Title: Adprhl2 ADP-ribosylhydrolase like 2, Rattus norvegicus

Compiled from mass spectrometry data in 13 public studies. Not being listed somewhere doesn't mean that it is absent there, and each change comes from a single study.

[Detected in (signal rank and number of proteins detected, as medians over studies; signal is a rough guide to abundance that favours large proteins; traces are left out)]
- Sertoli cells	no. 1100 of 4400 (1 study)
- thymus	no. 1200 of 3800 (1 study)
- oligodendrocyte precursor cells	no. 1400 of 3400 (1 study)
- spermatids	no. 1600 of 4200 (1 study)
- heart primordium	no. 2100 of 7200 (1 study)
- spermatocytes	no. 1700 of 4300 (1 study)
- primitive heart tube	no. 2200 of 7100 (1 study)
- neurointermediate lobe of pituitary	no. 2300 of 7400 (2 studies, 2000 to 2500)
- cardiomyocytes	no. 2000 of 5500 (1 study)
- left ventricle	no. 2000 of 5400 (1 study)
- heart	no. 2400 of 6700 (1 study)
- right ventricle	no. 2100 of 5300 (1 study)
- right atrium	no. 2300 of 5700 (1 study)
- left atrium	no. 2300 of 5600 (1 study)
- heart left ventricle	no. 1900 of 3300 (2 studies, 1500 to 2300)
- PC12 cells	no. 2500 of 3600 (1 study)

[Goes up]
- membrane-enriched fraction of rat L6 myoblast cell line differentiated into myotubes | 1 day of differentiation vs undifferentiated myoblasts | 1.4-fold (n=3)
- membrane-enriched fraction of rat L6 myoblast cell line differentiated into myotubes | 3 days of differentiation vs undifferentiated myoblasts | 2.2-fold (n=3)
- membrane-enriched fraction of rat L6 myoblast cell line differentiated into myotubes | 7-day myotubes vs undifferentiated myoblasts | 2.7-fold (n=3)